**PHB1, Prohibitin 1, Gallus gallus**

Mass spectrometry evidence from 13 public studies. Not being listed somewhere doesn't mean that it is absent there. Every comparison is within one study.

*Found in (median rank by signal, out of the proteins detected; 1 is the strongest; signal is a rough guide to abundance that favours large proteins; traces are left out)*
DT40 cells: #110 of 5100 (2 studies, 78 to 140)
liver: #190 of 3300 (2 studies, 110 to 260)
midbrain: #270 of 5800 (1 study)
brain: #320 of 6300 (1 study)
breast muscle: #150 of 840 (2 studies, 140 to 160)
embryonic fibroblasts: #360 of 2300 (1 study)
skeletal muscle: #280 of 1000 (1 study)
bursa of Fabricius (Gallus gallus with Reticuloendotheliosis virus): #810 of 5600 (1 study)
egg tooth: #580 of 1400 (1 study)
upper beak epithelium: #690 of 1500 (1 study)

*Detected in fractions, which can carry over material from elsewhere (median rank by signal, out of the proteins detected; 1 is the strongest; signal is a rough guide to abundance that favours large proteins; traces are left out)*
pectoralis major muscle, sarcoplasmic reticulum: #99 of 1700 (1 study)
DT40 cells, chromatin: #1700 of 5700 (1 study)

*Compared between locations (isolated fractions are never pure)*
migrasomes (trypsin) vs cell body — Gallus gallus embryo cells — 2.2x higher (n=2)